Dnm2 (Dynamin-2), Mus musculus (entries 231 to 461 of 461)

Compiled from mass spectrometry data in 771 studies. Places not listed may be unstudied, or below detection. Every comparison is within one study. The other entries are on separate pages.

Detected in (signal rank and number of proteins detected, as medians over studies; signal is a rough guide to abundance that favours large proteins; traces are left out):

- mast cells; rank 1400 of 6600 (1 study)
- liver-recruited macrophages; rank 1200 of 4600 (1 study)
- hepatocytes; rank 1400 of 6600 (3 studies, 1200 to 2000)
- brown adipose tissue; rank 1200 of 4300 (11 studies, middle half 860 to 1600)
- lens fiber cells; rank 850 of 2300 (1 study)
- left ventricle; rank 1200 of 4800 (5 studies, 710 to 1400)
- mIMCD-3 cells; rank 1300 of 5100 (2 studies, 1000 to 1500)
- cornea; rank 560 of 1000 (2 studies, 530 to 600)
- head; rank 1400 of 5800 (1 study)
- spinal cord; rank 1000 of 3300 (5 studies, 390 to 2600)
- liver; rank 1300 of 4900 (80 studies, middle half 1000 to 1500)
- gastruloids; rank 1300 of 5000 (1 study)
- small mesenteric artery; rank 600 of 1100 (1 study)
- pancreatic epithelial cells; rank 1300 of 5400 (1 study)
- muscle stem cells; rank 1400 of 5900 (2 studies)
- MPC3 cells; rank 930 of 2500 (1 study)
- cerebellum; rank 1200 of 4500 (10 studies, middle half 650 to 1900)
- jejunum; rank 1400 of 5400 (3 studies, 750 to 2700)
- B16-F10 cells; rank 1600 of 7400 (1 study)
- mixed forebrain culture; rank 1100 of 3300 (1 study)
- skin; rank 960 of 2600 (4 studies, 540 to 1100)
- CGR8 cells; rank 1500 of 6000 (1 study)
- bone marrow-derived macrophages (Mus musculus with Mycobacterium avium); rank 870 of 2100 (1 study)
- CLU177 cells; rank 1200 of 4100 (1 study)
- kidney cortex; rank 800 of 1800 (1 study)
- lung adenocarcinoma cells; rank 1400 of 5500 (1 study)
- lung tumor-derived cells; rank 820 of 1800 (1 study)
- neural progenitor cells; rank 1300 of 4600 (2 studies, 960 to 1700)
- hippocampus; rank 1300 of 4500 (33 studies, middle half 620 to 2000)
- C2C12 cells; rank 1500 of 6100 (2 studies, 770 to 2300)
- hippocampal neurons; rank 1700 of 8000 (1 study)
- retina; rank 1300 of 4500 (10 studies, middle half 660 to 1700)
- hematopoietic progenitor cells; rank 1600 of 6600 (1 study)
- C2C12 myotubes; rank 1200 of 3700 (4 studies, 870 to 1500)
- cortico-hippocampal neurons; rank 1200 of 3800 (1 study)
- BMA3.1A7 cells; rank 1500 of 5500 (1 study)
- ileum (Mus musculus with Schistosoma mansoni); rank 660 of 1100 (1 study)
- cerebral cortex; rank 1400 of 4500 (15 studies, middle half 570 to 1700)
- corpus callosum; rank 1400 of 5100 (2 studies, 910 to 2000)
- cochlea; rank 730 of 1300 (1 study)
- saliva; rank 1100 of 2700 (1 study)
- retinal progenitor cells; rank 1400 of 4700 (1 study)
- J774A.1 cells; rank 1600 of 5900 (1 study)
- abscess interface (Mus musculus with Staphylococcus aureus); rank 960 of 2200 (1 study)
- skeletal muscle; rank 1200 of 3500 (12 studies, middle half 1000 to 1400)
- intestinal crypts; rank 1300 of 3800 (2 studies, 890 to 1700)
- embryonic stem cells; rank 1500 of 5000 (23 studies, middle half 1100 to 2000)
- Pfa1 embryonic fibroblasts; rank 930 of 1900 (1 study)
- tibialis anterior muscle; rank 1200 of 3000 (1 study)
- Y1 cells; rank 1200 of 3400 (1 study)
- soleus muscle; rank 1400 of 4200 (3 studies, 1200 to 1600)
- MEF cells; rank 1600 of 5100 (1 study)
- tear fluid; rank 800 of 1300 (2 studies, 730 to 880)
- pre-B cells; rank 1200 of 3000 (2 studies)
- oocytes; rank 1000 of 2000 (7 studies, 300 to 1600)
- primary neurons; rank 2200 of 9200 (1 study)
- 2-cell embryo; rank 1100 of 2200 (1 study)
- 1-cell embryo; rank 1200 of 2500 (1 study)
- C2C12 myoblasts; rank 970 of 1700 (1 study)
- olfactory bulb; rank 1700 of 5200 (2 studies, 1000 to 2400)
- pancreatic cancer cells; rank 2000 of 7100 (1 study)
- prostate; rank 1300 of 3100 (2 studies, 1200 to 1500)
- TtT/GF cells; rank 1100 of 2000 (1 study)
- Pfa1 cells; rank 1600 of 4100 (1 study)
- colon enterocytes; rank 950 of 1500 (1 study)
- brainstem; rank 1700 of 5000 (2 studies, 1300 to 2200)
- frontal cortex; rank 1800 of 5400 (2 studies, 1300 to 2300)
- cardiac outflow tract; rank 2000 of 6200 (1 study)
- gastrocnemius muscle; rank 1600 of 3800 (4 studies, 1400 to 1700)
- muscle-tendon junction; rank 1500 of 3400 (1 study)
- Hepa 1-6 cells; rank 2300 of 7800 (1 study)
- superior mesenteric artery; rank 1300 of 2400 (1 study)
- primary hepatocytes; rank 1900 of 4900 (2 studies, 1500 to 2200)
- flexor digitorum brevis muscle; rank 1100 of 1700 (1 study)
- blood plasma; rank 1100 of 1700 (2 studies, 650 to 1500)
- extensor digitorum longus muscle; rank 1100 of 1600 (1 study)
- colon absorptive progenitor cells; rank 1100 of 1600 (1 study)
- midbrain; rank 1900 of 5100 (1 study)
- suprachiasmatic nucleus; rank 1000 of 1500 (1 study)
- sperm; rank 1800 of 4600 (2 studies, 1700 to 2000)
- forebrain excitatory neurons; rank 1900 of 4700 (1 study)
- neuroblastoma tumor; rank 2500 of 8200 (2 studies, 760 to 4200)
- quadriceps muscle; rank 1800 of 4000 (3 studies, 1200 to 2400)
- Hoxb8-FL cells; rank 1400 of 2600 (1 study)
- prefrontal cortex; rank 2000 of 5100 (3 studies, 860 to 2800)
- Purkinje cells; rank 1500 of 2600 (1 study)
- fetal liver HSPCs; rank 1800 of 3800 (1 study)
- mammary tumor cells; rank 1600 of 2700 (1 study)
- KPK cells; rank 1800 of 3700 (1 study)
- neocortex; rank 2300 of 5100 (1 study)
- granulosa cells; rank 1800 of 3200 (1 study)
- aortic root; rank 1700 of 2400 (1 study)
- KP-1 cells; rank 2100 of 3600 (1 study)
- rectus femoris muscle; rank 1800 of 2700 (1 study)
- dentate gyrus; rank 3000 of 4700 (1 study)

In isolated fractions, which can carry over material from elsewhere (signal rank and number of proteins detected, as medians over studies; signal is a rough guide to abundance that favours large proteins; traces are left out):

- hippocampus, P2 membrane fraction; rank 64 of 2900 (1 study)
- blood plasma, extracellular vesicles; rank 67 of 1500 (1 study)
- striatum, synaptosomes; rank 170 of 7800 (1 study)
- inferior colliculus, synaptosome-enriched P2 fraction; rank 160 of 4700 (1 study)
- dermal microvascular endothelial cells, extracellular vesicles; rank 150 of 3300 (1 study)
- brain endothelial cells, extracellular vesicles; rank 230 of 4900 (1 study)
- cerebral cortex, synaptosomes; rank 300 of 8100 (1 study)
- frontal cortex, synaptosomes; rank 220 of 3000 (1 study)
- hippocampus, synaptosomes; rank 300 of 5000 (3 studies, 290 to 430)
- hippocampus, cytosol; rank 380 of 7800 (1 study)
- primary myoblasts, cytoplasm; rank 270 of 3800 (1 study)
- liver, extracellular matrix; rank 260 of 2800 (1 study)
- brain, synaptosomes; rank 230 of 1800 (1 study)
- bone marrow-derived macrophages, phagosomes; rank 250 of 2100 (1 study)
- cerebral cortex, cytosol; rank 540 of 8200 (1 study)
- bone marrow neutrophils, neutrophil extracellular traps; rank 410 of 4600 (1 study)
- gastrocnemius muscle, soluble fraction; rank 400 of 4300 (1 study)
- MH-S cells, extracellular vesicles; rank 460 of 4300 (1 study)
- T-cell blasts, exosomes; rank 400 of 3100 (1 study)
- T-cell blasts, T-cell immunological synaptosomes; rank 420 of 3300 (1 study)
- embryonic fibroblasts, membranes; rank 450 of 3700 (1 study)
- B16-F10 cells, protein aggregates; rank 270 of 1400 (1 study)
- embryonic fibroblasts, chromatin gradient fraction 4; rank 320 of 1900 (1 study)
- heart left ventricle, soluble fraction; rank 490 of 3800 (1 study)
- astrocytes, culture medium; rank 470 of 3400 (1 study)
- bone marrow, cytoplasm; rank 700 of 7300 (1 study)
- bone marrow neutrophils, neutrophil extracellular traps (Mus musculus with SFTS virus); rank 560 of 4200 (1 study)
- heart, membranes; rank 620 of 4900 (1 study)
- lung, nuclear extract; rank 770 of 7400 (1 study)
- MIN6 cells, extracellular vesicles; rank 300 of 1100 (1 study)
- liver, post-nuclear supernatant; rank 590 of 3800 (1 study)
- heart, decellularized extracellular matrix; rank 490 of 2600 (1 study)
- J774 macrophages, light membranes; rank 550 of 3100 (1 study)
- lung, extracellular vesicles; rank 600 of 3600 (1 study)
- C2C12 cells, cytoplasm; rank 850 of 6900 (1 study)
- bone marrow, membranes; rank 960 of 8500 (1 study)
- intestinal organoids, mitochondria; rank 550 of 2700 (1 study)
- bone marrow-derived dendritic cells, phagosomes; rank 520 of 2300 (1 study)
- brown adipose tissue, mitochondria; rank 740 of 4300 (1 study)
- SCLC cells, extracellular vesicles; rank 540 of 2300 (1 study)
- synaptosomes; rank 650 of 3000 (1 study)
- lung, soluble fraction; rank 530 of 1900 (1 study)
- brain and spinal cord, myelin; rank 810 of 4400 (1 study)
- pluripotent stem cells, chromatin; rank 940 of 5600 (1 study)
- stem cells, chromatin; rank 880 of 4600 (1 study)
- striatum, synaptic membranes; rank 640 of 2400 (1 study)
- brain, extracellular vesicles; rank 610 of 2100 (1 study)
- brain, mitochondria; rank 700 of 2700 (2 studies, 690 to 720)
- cerebral cortex, synaptoneurosomes; rank 1000 of 5500 (2 studies, 450 to 1600)
- iKras PDAC cells, RNA-bound proteins (OOPS interface); rank 720 of 2600 (1 study)
- liver, cytoplasm; rank 1200 of 6600 (1 study)
- gonadal white adipocytes, culture medium; rank 1200 of 6900 (1 study)
- brain, synaptic vesicles; rank 840 of 3100 (1 study)
- epiblast stem cells, chromatin; rank 940 of 4000 (1 study)
- E0771 LM2 cells, plasma membrane; rank 860 of 3300 (1 study)
- GT1-7 cells, light organelle pellet; rank 900 of 3500 (1 study)
- early differentiated embryonic stem cells, chromatin; rank 1000 of 4200 (1 study)
- brain, membranes; rank 980 of 3900 (3 studies, 570 to 1000)
- brain, synaptoneurosomes; rank 1000 of 4300 (1 study)
- pancreas, soluble fraction; rank 1000 of 4000 (1 study)
- hepatic stellate cells, cytosol; rank 920 of 3100 (1 study)
- GT1-7 cells, mitochondria; rank 1000 of 3400 (1 study)
- kidney, nuclear extract; rank 1500 of 7200 (1 study)
- liver, nuclear extract; rank 1400 of 6500 (1 study)
- small intestinal epithelial cells, cytosol; rank 1200 of 4900 (1 study)
- embryonic stem cells, nuclear extract; rank 1100 of 3800 (1 study)
- mesothelial cells, membranes; rank 1400 of 6000 (1 study)
- small intestinal epithelial cells, membranes; rank 1500 of 6400 (1 study)
- embryonic stem cells, nucleus; rank 1700 of 6700 (1 study)

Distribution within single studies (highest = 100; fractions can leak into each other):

- thymus 100, spleen 79, lung 65
- cultured microglia 100, microglia 63, BV-2 cells 32
- kidney 100, liver 83, brain 57
- lung 100, spleen 93, brain 88, bone marrow 88, down to skeletal muscle 33
- fractions of 4T1 cells: large extracellular vesicles 100, blebbisomes 79, small extracellular vesicles 59, 2800 g pellet 53, down to motile vesicles 19

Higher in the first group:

- TLR9 ligand added vs none, in Rock1 knockout B cells stimulated with anti-IgM and anti-CD40 — splenic CD23+ B cells from mice, purified and stimulated in vitro — 1.3-fold (n=4)
- Compound 27 Elovl1 inhibitor (7 days) vs vehicle — membrane fraction of bone marrow cells from INR leukemic mice co-cultured with bone marrow endothelial cells — 1.6-fold (n=3)
- Fa2h knockout vs wild type, at 13 months of age — myelin purified from brains of mice — 1.3-fold (n=3)
- C. rodentium-attached vs non-attached cells, wild-type infection at 6 dpi — EpCAM+ colonic epithelial cells sorted from distal colon of C57BL/6 mice — 1.6-fold (n=3)
- C. rodentium-attached vs non-attached cells, CRM12 infection at 6 dpi — EpCAM+ colonic epithelial cells sorted from distal colon of C57BL/6 mice — 1.4-fold (n=3)
- 4 weeks high-fat diet then 4 weeks chow vs 8 weeks regular chow — epididymal visceral white adipose tissue of mice — 1.7-fold (n=5)
- Ctu1 knockout vs control, both with 50 nM rapamycin — mouse EPP2 pancreatic cancer cells with doxycycline-induced Cas9 — 1.6-fold (n=5)
- day 4 neutrophils vs day 0 progenitors, control cells — neutrophils differentiated from mouse Hoxb8 cells for 4 days vs mouse Hoxb8 cell-derived progenitors, before differentiation — 2.7-fold (n=3)
- differentiated enterocyte-like state (Wnt inhibition with IWP-2) vs crypt-like state (Wnt stimulation with CHIR99021) — mini-gut organoids grown from mouse Lgr5+ intestinal stem cells in Matrigel — 1.7-fold (n=3)
- differentiated (Wnt inhibition, IWP-2) vs crypt-like (Wnt stimulation, CHIR99021) — mini-gut organoids grown in Matrigel from mouse Lgr5+ intestinal stem cells — 1.7-fold (n=3)
- 8F mini-oocytes (day 21) vs in vivo fully grown oocytes — oocyte-like cells (mini-oocytes) induced in culture from mouse embryonic stem cells vs fully grown oocytes collected from ovaries of mice — 1.6-fold (n=3)
- monocytic MDSC vs TAM — purified monocytic myeloid-derived suppressor cells differentiated ex vivo from bone marrow of C57BL/6 mice vs ex vivo differentiated bone marrow-derived myeloid cells of C57BL/6 mice cultured in B16F0-MCSF conditioned medium — 1.9-fold (n=3)
- 24 h 2D culture of primary hepatocytes vs whole liver — primary hepatocytes isolated from liver of adult male C57BL/6NTac mice and 2D-cultured vs liver of adult male C57BL/6NTac mice — 2.4-fold (n=8)
- IFN-γ activation vs resting — phagosomes isolated from RAW264.7 mouse macrophages — 1.7-fold (n=3)

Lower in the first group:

- LPS + IL-4 stimulation vs naive — primary B cells from mouse lymph nodes, activated in culture — 1.9-fold (n=3)
- activated vs naive — primary B cells from mouse lymph nodes — 1.8-fold (n=3)
- LPS and IL-4 (24 h) vs naive — CD19+ B cells sorted from lymph nodes of adult C57BL/6 mice — 1.6-fold (n=3)
- anti-CD40 + IL-4 (40 h) vs naive — B cells purified from lymph nodes of adult C57BL/6 mice — 2.1-fold (n=3)
- anti-IgM (40 h) vs naive — B cells purified from lymph nodes of adult C57BL/6 mice — 1.8-fold (n=3)
- anti-IgM + anti-CD40 (40 h) vs naive — B cells purified from lymph nodes of adult C57BL/6 mice — 1.9-fold (n=3)
- anti-IgM + anti-CD40 + IL-4 (40 h) vs naive — B cells purified from lymph nodes of adult C57BL/6 mice — 2.5-fold (n=3)
- anti-IgM + IL-4 (40 h) vs naive — B cells purified from lymph nodes of adult C57BL/6 mice — 2.6-fold (n=3)
- CD3/CD28 activation for 48 h vs non-stimulated, empty vector — primary CD4+ T cells from mice transduced with an empty vector — 1.6-fold (n=4)
- CD3/CD28 stimulation for 48 h vs not stimulated, Foxk1 knockout — CD8+ T cells from wild-type mice — 2.5-fold (n=4)
- CRM12 C. rodentium-attached cells (6 dpi) vs uninfected — EpCAM+ colonic epithelial cells sorted from distal colon of C57BL/6 mice — 1.3-fold (n=3)
- CYLD-deficient vs wild-type, day 4 of reprogramming — mouse embryonic fibroblasts and early iPSC colonies during reprogramming with Yamanaka factors — 1.6-fold (n=3)
- 48 h of epiblast-like cell induction vs untreated — mouse embryonic stem cells (E14TG2a) differentiated towards epiblast-like cells — 1.6-fold (n=4)
- 72 h of epiblast-like cell induction vs untreated — mouse embryonic stem cells (E14TG2a) differentiated towards epiblast-like cells — 1.7-fold (n=4)
- 72 h vs 0 h — mouse embryonic stem cell-derived gastruloids — 1.5-fold (n=3)
- 120 h vs 0 h — mouse embryonic stem cell-derived gastruloids — 1.5-fold (n=3)
- GLP-1RA/tesaglitazar conjugate vs vehicle — hypothalamus of male diet-induced obese C57BL/6J mice — 1.7-fold (n=5)
- 24 h activation with anti-CD3/CD28 vs resting, young mice — naive CD4+ T cells purified from spleens of mice — 1.9-fold (n=3)

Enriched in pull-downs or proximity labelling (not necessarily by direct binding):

- CD6-Strep-tag pull-down vs untagged wild-type control, both treated 300 s with pervanadate — Strep-Tactin pull-downs from long-term expanded primary CD4+ T cells of C57BL/6 mice — 3.1-fold (n=9)
- CD5-OST pull-down vs wild-type control pull-down, not stimulated — Strep-Tactin pull-downs from short-term expanded primary CD4+ T cells of mice — 3.3-fold (n=3)
- CD5-OST pull-down vs wild-type control pull-down, anti-CD3 and anti-CD4 stimulation for 120 s — Strep-Tactin pull-downs from short-term expanded primary CD4+ T cells of mice — 2.4-fold (n=3)
- CD5-OST pull-down vs wild-type control pull-down, anti-CD3 and anti-CD4 stimulation for 300 s — Strep-Tactin pull-downs from short-term expanded primary CD4+ T cells of mice — 3.8-fold (n=3)
- Nb381-DBF (GRID2-targeted) vs MBF-COOH photosensitizer — biotin-labeled proteins enriched from mouse cerebellum after in vivo photo-proximity labeling with labeling reagent 2 — 2.5-fold (n=2)
- PSD95 turboID vs no turboID — streptavidin pull-downs of biotinylated proteins from mouse cortical neurons — quantified only in PSD95 turboID (n=2)
- AP-2α pull-down vs control IgG — anti-AP-2α pull-downs from embryonic mouse telencephalon (cortex) lysates vs anti-IgG pull-downs from embryonic mouse telencephalon (cortex) lysates — quantified only in AP-2α pull-down (n=5)
- ATG7(1) pull-down vs empty vector pull-down — anti-FLAG pull-downs from Atg7 knockout mouse embryonic fibroblasts — 2.5-fold (n=3)
- TRF2 ChIP vs IgG ChIP — ChIP pull-downs of crosslinked chromatin from mouse R1E embryonic stem cells — 16-fold (n=4)
- DBT antibody IP vs IgG IP, wild-type mice — anti-DBT immunoprecipitates from heart lysates of mice — quantified only in DBT IP WT (n=3)
- TRF2 ChIP vs IgG ChIP — ChIP pull-downs of crosslinked chromatin from mouse liver — 170-fold (n=4)
- Anxa1-Cre APEX2 pull-down vs Cre-negative control, Lrrk2 G2019S vehicle — streptavidin pull-downs of APEX2-biotinylated proteins from the substantia nigra pars compacta of adult mice with Anxa1-Cre-targeted dopamine neurons — quantified only in G2019S vehicle (n=3)

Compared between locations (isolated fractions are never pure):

- MoVes vs small EVs — extracellular vesicles from mouse 4T1 breast cancer cells — 2.8-fold lower (n=3)
- MoVes vs large EVs — extracellular vesicles from mouse 4T1 breast cancer cells — 6-fold lower (n=3)
- brain capillary fraction vs whole brain lysate — Mus musculus — 1.6-fold higher (n=4)
- isolated brain endothelial cells vs full brain tissue — Mus musculus — 4.1-fold higher (n=4)
- GFP-positive interneurons vs GFP-negative cells, both from sham mice — Mus musculus — 1.8-fold lower (n=6)
- GFP-positive interneurons vs GFP-negative cells, both sham — Mus musculus — 2.9-fold lower (n=6)
- BFP-positive vs reporter-negative cells — FACS-sorted cells from mouse embryonic stem cell-derived gastruloids — 1.6-fold higher (n=3)
- kidney vs brain — Mus musculus — 1.5-fold higher (n=2)
- kidney vs brain — Mus musculus — 1.7-fold higher (n=2)
- abscess vs cortex, 4 days post infection — Mus musculus — 2.5-fold higher (n=3)
- Lgr5-high cells vs Lgr5-low cells — Mus musculus — 1.8-fold lower (n=12)
- liver vs brain — Mus musculus — 1.3-fold higher (n=2)
- liver vs brain — Mus musculus — 1.5-fold higher (n=2)
- lung vs kidney — Mus musculus — quantified only in lung (n=3)
- TIS vs parental cell lysate — Mus musculus T-cell blasts — 2.2-fold higher (n=3)
- exosomes vs parental cell lysate — Mus musculus T-cell blasts — 3.3-fold higher (n=3)
- exosomes vs parental cell lysate — Mus musculus T-cell blasts — 2.4-fold higher (n=3)
- tendon vs central muscle — soleus muscle of mice, dissected into parts — 1.9-fold higher (n=4)